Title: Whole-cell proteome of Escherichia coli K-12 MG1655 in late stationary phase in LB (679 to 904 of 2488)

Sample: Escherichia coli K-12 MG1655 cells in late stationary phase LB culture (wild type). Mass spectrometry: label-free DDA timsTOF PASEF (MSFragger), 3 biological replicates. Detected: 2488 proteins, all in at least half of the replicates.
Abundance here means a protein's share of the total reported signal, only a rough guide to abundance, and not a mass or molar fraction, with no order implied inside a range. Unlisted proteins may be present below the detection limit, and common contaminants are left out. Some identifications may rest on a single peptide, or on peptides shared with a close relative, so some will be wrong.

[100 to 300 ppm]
gene	protein
allR	HTH-type transcriptional repressor AllR
amn	AMP nucleosidase
amyA	Cytoplasmic alpha-amylase
argP	HTH-type transcriptional regulator ArgP
aroA	3-phosphoshikimate 1-carboxyvinyltransferase
aroC	Chorismate synthase
asnA	Aspartate--ammonia ligase
asnB	Asparagine synthetase B [glutamine-hydrolyzing]
astB	N-succinylarginine dihydrolase
atpC	ATP synthase epsilon chain
atpE	ATP synthase subunit c
baeR	Transcriptional regulatory protein BaeR
bglX	Periplasmic beta-glucosidase
blc	Outer membrane lipoprotein Blc
coaA	Pantothenate kinase
cobB	NAD-dependent protein deacylase
codA	Cytosine deaminase
corA	Magnesium transport protein CorA
cpdB	2',3'-cyclic-nucleotide 2'-phosphodiesterase/3'-nucleotidase
cpoB	Cell division coordinator CpoB
cra	Catabolite repressor/activator
cspE	Cold shock-like protein CspE
cueO	Multicopper oxidase CueO
cysJ	Sulfite reductase [NADPH] flavoprotein alpha-component
cysN	Sulfate adenylyltransferase subunit 1
dacA	D-alanyl-D-alanine carboxypeptidase DacA
dolP	Outer membrane lipoprotein DolP
dsdA	D-serine dehydratase
dxs	1-deoxy-D-xylulose-5-phosphate synthase
ECDH10B_2097	Mannosyl-3-phosphoglycerate phosphatase
engB	Probable GTP-binding protein EngB
fadD	Long-chain-fatty-acid--CoA ligase
fadH	2,4-dienoyl-CoA reductase [(2E)-enoyl-CoA-producing]
fadI	3-ketoacyl-CoA thiolase
fadJ	Fatty acid oxidation complex subunit alpha
fbp	Fructose-1,6-bisphosphatase class 1
fdoG	Formate dehydrogenase-O major subunit
fdoH	Formate dehydrogenase-O iron-sulfur subunit
fic	Probable protein adenylyltransferase Fic
fliN	Flagellar motor switch protein FliN
flu	Antigen 43
folA	Dihydrofolate reductase
folE	GTP cyclohydrolase 1
folP	Dihydropteroate synthase
frmA	S-(hydroxymethyl)glutathione dehydrogenase
frr	Ribosome-recycling factor
fruB	Multiphosphoryl transfer protein
ftsE	Cell division ATP-binding protein FtsE
ftsY	Signal recognition particle receptor FtsY
fucO	Lactaldehyde reductase
fumD	Fumarase D
garD	Galactarate dehydratase (L-threo-forming)
gatD	Galactitol 1-phosphate 5-dehydrogenase
ghrB	Glyoxylate/hydroxypyruvate reductase B
glf	UDP-galactopyranose mutase
gloB	Hydroxyacylglutathione hydrolase
gloC	Hydroxyacylglutathione hydrolase GloC
glpF	Glycerol uptake facilitator protein
glpT	Glycerol-3-phosphate transporter
gmk	Guanylate kinase
gnsA	Protein GnsA
gpmI	2,3-bisphosphoglycerate-independent phosphoglycerate mutase
gpsA	Glycerol-3-phosphate dehydrogenase [NAD(P)+]
gsiB	Glutathione-binding protein GsiB
gstB	Glutathione S-transferase GstB
hcxB	Hydroxycarboxylate dehydrogenase B
hemE	Uroporphyrinogen decarboxylase
hflX	GTPase HflX
hmp	Flavohemoprotein
hrpA	ATP-dependent RNA helicase HrpA
hscA	Chaperone protein HscA
hsdM	Type I restriction enzyme EcoKI methylase subunit
hxpB	Hexitol phosphatase B
iaaA	Isoaspartyl peptidase
ibpA	Small heat shock protein IbpA
ilvB	Acetolactate synthase isozyme 1 large subunit
ilvC	Ketol-acid reductoisomerase (NADP(+))
ilvE	Branched-chain-amino-acid aminotransferase
iraP	Anti-adapter protein IraP
iscX	Protein IscX
ispF	2-C-methyl-D-erythritol 2,4-cyclodiphosphate synthase
kdsC	3-deoxy-D-manno-octulosonate 8-phosphate phosphatase KdsC
kdsD	Arabinose 5-phosphate isomerase KdsD
lepB	Signal peptidase I
lexA	LexA repressor
lhgD	L-2-hydroxyglutarate dehydrogenase
ligA	DNA ligase
lipA	Lipoyl synthase
lpoB	Penicillin-binding protein activator LpoB
lptA	Lipopolysaccharide export system protein LptA
lptB	Lipopolysaccharide export system ATP-binding protein LptB
lptG	Lipopolysaccharide export system permease protein LptG
lsrG	(4S)-4-hydroxy-5-phosphonooxypentane-2,3-dione isomerase
ltaE	Low specificity L-threonine aldolase
malY	Protein MalY
map	Methionine aminopeptidase
mdtE	Multidrug resistance protein MdtE
metH	Methionine synthase
mfd	Transcription-repair-coupling factor
miaB	tRNA-2-methylthio-N(6)-dimethylallyladenosine synthase
minE	Cell division topological specificity factor
mlaD	Intermembrane phospholipid transport system binding protein MlaD
mlc	DNA-binding transcriptional repressor Mlc
mnmA	tRNA-specific 2-thiouridylase MnmA
moeA	Molybdopterin molybdenumtransferase
mprA	Transcriptional repressor MprA
mrcB	Penicillin-binding protein 1B
msrC	Free methionine-R-sulfoxide reductase
mtfA	Mlc titration factor A
mukB	Chromosome partition protein MukB
nadR	Trifunctional NAD biosynthesis/regulator protein NadR
nagD	Ribonucleotide monophosphatase NagD
nanE	Putative N-acetylmannosamine-6-phosphate 2-epimerase
nfo	Probable endonuclease 4
nikA	Nickel-binding periplasmic protein
nlpD	Murein hydrolase activator NlpD
nrdD	Anaerobic ribonucleoside-triphosphate reductase
nrdR	Transcriptional repressor NrdR
nusB	Transcription antitermination protein NusB
oppD	Oligopeptide transport ATP-binding protein OppD
oxyR	DNA-binding transcriptional dual regulator OxyR
patA	Putrescine aminotransferase
pdxB	Erythronate-4-phosphate dehydrogenase
pdxH	Pyridoxine/pyridoxamine 5'-phosphate oxidase
pflA	Pyruvate formate-lyase 1-activating enzyme
plsB	Glycerol-3-phosphate acyltransferase
pntA	NAD(P) transhydrogenase subunit alpha
pntB	NAD(P) transhydrogenase subunit beta
potF	Putrescine-binding periplasmic protein PotF
ppiC	Peptidyl-prolyl cis-trans isomerase C
ppnP	Pyrimidine/purine nucleoside phosphorylase
prfC	Peptide chain release factor 3
prmA	Ribosomal protein L11 methyltransferase
prmB	Ribosomal protein uL3 glutamine methyltransferase
proB	Glutamate 5-kinase
proV	Glycine betaine/proline betaine transport system ATP-binding protein ProV
psd	Phosphatidylserine decarboxylase proenzyme
pspA	Phage shock protein A
pssA	CDP-diacylglycerol--serine O-phosphatidyltransferase PssA
purR	HTH-type transcriptional repressor PurR
purU	Formyltetrahydrofolate deformylase
pyrF	Orotidine 5'-phosphate decarboxylase
pyrH	Uridylate kinase
qmcA	Protein QmcA
queE	7-carboxy-7-deazaguanine synthase
rcsF	Outer membrane lipoprotein RcsF
rdgC	Recombination-associated protein RdgC
ribD	Riboflavin biosynthesis protein RibD
rimM	Ribosome maturation factor RimM
rof	Protein rof
roxA	Ribosomal protein uL16 3-hydroxylase
rplR	Large ribosomal subunit protein uL18
rpsO	Small ribosomal subunit protein uS15
rpsU	Small ribosomal subunit protein bS21
rseB	Sigma-E factor regulatory protein RseB
rsmB	Ribosomal RNA small subunit methyltransferase B
secD	Protein translocase subunit SecD
solA	N-methyl-L-tryptophan oxidase
srmB	ATP-dependent RNA helicase SrmB
sufC	Probable ATP-dependent transporter SufC
tas	Protein tas
tdcF	Putative reactive intermediate deaminase TdcF
tesB	Acyl-CoA thioesterase 2
tgt	Queuine tRNA-ribosyltransferase
thyA	Thymidylate synthase
tldD	Metalloprotease TldD
tolB	Tol-Pal system protein TolB
trmJ	tRNA (cytidine/uridine-2'-O-)-methyltransferase TrmJ
trpB	Tryptophan synthase beta chain
tsaC	Threonylcarbamoyl-AMP synthase
tsaD	tRNA N6-adenosine threonylcarbamoyltransferase
tyrR	HTH-type transcriptional regulatory protein TyrR
ubiF	3-demethoxyubiquinol 3-hydroxylase
ugpQ	Glycerophosphodiester phosphodiesterase, cytoplasmic
uxuB	D-mannonate oxidoreductase
wbbK	Putative glycosyltransferase WbbK
wzzE	ECA polysaccharide chain length modulation protein
xseB	Exodeoxyribonuclease 7 small subunit
yaaA	UPF0246 protein YaaA
ybaB	Nucleoid-associated protein YbaB
ybhC	Putative acyl-CoA thioester hydrolase YbhC
ybiT	Probable ATP-binding protein YbiT
ycaO	Ribosomal protein S12 methylthiotransferase accessory factor YcaO
ycbX	Uncharacterized protein YcbX
yccU	Uncharacterized protein YccU
ycdY	Chaperone protein YcdY
yceD	Large ribosomal RNA subunit accumulation protein YceD
ycgM	Oxaloacetate tautomerase YcgM
ydcF	Protein YdcF
ydcJ	2-oxoadipate dioxygenase/decarboxylase
ydeN	Uncharacterized sulfatase YdeN
ydgH	Protein YdgH
ydhF	Oxidoreductase YdhF
ydhQ	Protein YdhQ
yebY	Uncharacterized protein YebY
yeeN	Probable transcriptional regulatory protein YeeN
yehZ	Glycine betaine-binding protein YehZ
yeiP	Elongation factor P-like protein
yejK	Nucleoid-associated protein YejK
yfeX	Dye-decolorizing peroxidase YfeX
yfgD	Uncharacterized protein YfgD
yfgM	Ancillary SecYEG translocon subunit
yfiH	Purine nucleoside phosphorylase YfiH
ygdI	Uncharacterized lipoprotein YgdI
ygdR	Uncharacterized lipoprotein YgdR
yggL	Uncharacterized protein YggL
yggN	Uncharacterized protein YggN
ygiF	Inorganic triphosphatase
ygiM	Uncharacterized protein YgiM
yhbS	Uncharacterized N-acetyltransferase YhbS
yhgF	Protein YhgF
yhhA	Uncharacterized protein YhhA
yhiI	Uncharacterized protein YhiI
yhjD	Inner membrane protein YhjD
yhjG	AsmA family protein YhjG
yhjJ	Protein YhjJ
yiaD	Probable lipoprotein YiaD
yicC	Endoribonuclease YicC
yjdC	HTH-type transcriptional regulator YjdC
yjdM	Protein YjdM
yjgR	Uncharacterized protein YjgR
yjiA	Zinc chaperone YjiA
yjiK	Uncharacterized protein YjiK
ykgE	Uncharacterized protein YkgE
ynhG	Probable L,D-transpeptidase YnhG
zntA	Zinc/cadmium/lead-transporting P-type ATPase